**Kinesin family member 1B (KIF1B), Bos taurus**

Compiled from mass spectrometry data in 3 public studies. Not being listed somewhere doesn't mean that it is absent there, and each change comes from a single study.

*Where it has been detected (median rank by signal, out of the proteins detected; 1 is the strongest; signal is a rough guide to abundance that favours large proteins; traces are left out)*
- MDBK cells | no. 1300 of 3100 (1 study)
- MDBK cells (Bos taurus with Caprine alphaherpesvirus 1) | no. 1400 of 3100 (1 study)
- myoblasts | no. 2900 of 4800 (1 study)
- kidney | no. 3500 of 5200 (1 study)